pta, Phosphate acetyltransferase, Escherichia coli

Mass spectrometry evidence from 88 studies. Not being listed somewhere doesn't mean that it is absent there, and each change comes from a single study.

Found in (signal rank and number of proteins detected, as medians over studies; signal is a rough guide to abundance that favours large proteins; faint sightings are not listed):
* cultured cells (Escherichia coli with Eggerthella lenta)  no. 62 of 1300 (1 study)
* cultured cells (Escherichia coli with Escherichia virus T7)  no. 110 of 2700 (1 study)
* adhered cells  no. 68 of 1000 (1 study)
* cultured cells (Escherichia coli with Piromyces finnis)  no. 95 of 1600 (1 study)
* biofilm  no. 160 of 2100 (2 studies, 150 to 180)
* cultured cells  no. 150 of 1600 (69 studies, middle half 84 to 230)
* cultured cells (Escherichia coli with Escherichia phage hildybeyeler)  no. 230 of 2400 (1 study)
* SNU-C5 cells (Homo sapiens with Escherichia coli)  no. 3100 of 9100 (1 study)

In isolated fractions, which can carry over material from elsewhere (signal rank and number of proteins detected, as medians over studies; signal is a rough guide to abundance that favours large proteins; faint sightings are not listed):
* cultured cells, 20S particles  no. 48 of 1100 (1 study)
* colony biofilm, outer membrane and extracellular matrix  no. 50 of 610 (1 study)
* cultured cells, membrane vesicles, gradient fraction 8  no. 92 of 2000 (1 study)
* cultured cells, inclusion bodies  no. 71 of 1100 (1 study)
* cultured cells, membrane vesicles  no. 84 of 1500 (1 study)
* cultured cells, 30S ribosomal particles  no. 72 of 1000 (1 study)
* cultured cells, membrane vesicles, gradient fraction 10  no. 91 of 1100 (1 study)
* cultured cells, Tris-soluble fraction  no. 78 of 830 (1 study)
* cultured cells, 40S particles  no. 95 of 1000 (1 study)
* cultured cells, soluble high molecular weight fraction  no. 130 of 1800 (1 study)
* culture medium (Escherichia phage lambda with Escherichia coli)  no. 120 of 1500 (1 study)
* cultured cells, membrane vesicles, gradient fraction 7  no. 140 of 2000 (1 study)
* cultured cells, biomineralized gold nanoparticles  no. 51 of 230 (1 study)
* cultured cells, soluble fraction  no. 170 of 2100 (1 study)
* cultured cells, membrane vesicles, gradient fraction 11  no. 160 of 1900 (1 study)
* cultured cells, membranes  no. 180 of 2000 (1 study)
* cultured cells, 50S ribosomal particles  no. 120 of 860 (1 study)
* cultured cells, membrane vesicles, gradient fraction 6  no. 210 of 2000 (1 study)
* cultured cells, 50S ribosomal subunits  no. 110 of 560 (1 study)
* cultured cells, membrane vesicles, gradient fraction 5  no. 270 of 2000 (1 study)
* cultured cells, OOPS interphase  no. 200 of 1100 (1 study)
* cultured cells, insoluble fraction  no. 270 of 1500 (4 studies, 30 to 540)
* cultured cells, ribosomes  no. 180 of 660 (1 study)
* cultured cells, membrane vesicles, gradient fraction 3  no. 300 of 1600 (1 study)
* cultured cells, membrane vesicles, gradient fraction 4  no. 330 of 2000 (1 study)
* cultured cells, protein aggregates  no. 550 of 2400 (1 study)

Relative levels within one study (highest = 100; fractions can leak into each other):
* fractions of cultured cells: membrane vesicles, gradient fraction 8 100, membrane vesicles 96, membrane vesicles, gradient fraction 10 80, membrane vesicles, gradient fraction 7 74, down to membrane vesicles, gradient fraction 3 42
* fractions of cultured cells: Tris-soluble fraction 100, Tris/Triton X-100-soluble fraction 12, Tris/SDS-soluble fraction 2

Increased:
* editing-deficient IleRS vs wild-type IleRS, both with clpB deletion and valine added, in Escherichia coli K-12 cells: 1.5× (n=4)
* editing-deficient IleRS vs wild-type IleRS, both with clpB deletion and norvaline added, in Escherichia coli K-12 cells: 1.9× (n=4)
* norvaline added vs no addition, editing-deficient IleRS with clpB deletion, in Escherichia coli K-12 cells: 1.8× (n=4)
* norvaline added vs no addition, editing-deficient IleRS, in Escherichia coli K-12 cells: 1.8× (n=4)
* 90 min outgrowth vs stationary phase (0 min), in Escherichia coli K-12 cells growing in LB: 1.9× (n=2)
* early stationary phase vs exponential phase, in Escherichia coli K-12 DH5α cells grown in M9LB medium: 1.4× (n=3)
* hfq deletion vs wild type, in Escherichia coli K-12 MG1655 cells grown in Gutnick minimal medium and nitrogen-starved for 24 h: 1.3× (n=3)
* tusA deletion vs wild type, in Escherichia coli BW25113 cells grown anaerobically in LB with nitrate: 1.6× (n=3)
* glucose plus casamino acids vs glucose only, wild type, in Escherichia coli BW25113 cells grown in M9 minimal medium: 1.9× (n=3)
* glucose plus casamino acids vs glucose only, argR deletion, in Escherichia coli BW25113 cells grown in M9 minimal medium: 1.7× (n=3)
* glucose plus casamino acids vs glucose only, strain LY177, in Escherichia coli cells grown in M9 minimal medium: 2.5× (n=3)
* EPEC-0 infection (2 h) vs uninfected, in human SNU-C5 colorectal cancer cells: 10× (n=2)
* EPEC-1 infection (2 h) vs uninfected, in human SNU-C5 colorectal cancer cells: 51× (n=2)
* EPEC-2 infection (2 h) vs uninfected, in human SNU-C5 colorectal cancer cells: 43× (n=2)
* EPEC-1 TirAA infection (2 h) vs uninfected, in human SNU-C5 colorectal cancer cells: 64× (n=2)

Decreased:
* pta mutant vs wild type, in Escherichia coli cells: quantified only in wild type (n=3)
* aerobic vs anaerobic growth, wild type, in uropathogenic Escherichia coli CFT073 cells grown in MOPS glucose minimal medium: 2.2× (n=3)
* aerobic vs anaerobic growth, wild type, in Escherichia coli K-12 MG1655 cells grown in MOPS glucose minimal medium: 4.2× (n=3)
* nitroxoline-resistant mutant M10 vs wild type, in Escherichia coli ATCC 25922 grown to early stationary phase in Mueller-Hinton broth: 2× (n=4)
* strain LY177 vs strain BW25113, both in glucose, in Escherichia coli cells grown in M9 minimal medium: 2.4× (n=3)

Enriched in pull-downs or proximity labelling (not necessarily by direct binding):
* phosphohistidine analog probe pull-down vs methyl control probe pull-down, in photoaffinity probe streptavidin pull-downs from Escherichia coli K-12 lysate: 9.2× (n=3)

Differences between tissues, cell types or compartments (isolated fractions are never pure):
* Tris/Triton X-100-soluble fraction vs Tris-soluble fraction, in Escherichia coli K-12 MG1655 cells grown in LB to early stationary phase: 5.4× lower (n=3)
* Tris/SDS-soluble fraction vs Tris-soluble fraction, in Escherichia coli K-12 MG1655 cells grown in LB to early stationary phase: 61× lower (n=3)
* outer membrane vesicles vs parent whole bacteria, in Escherichia coli cultured cells: 1.7× higher (n=3)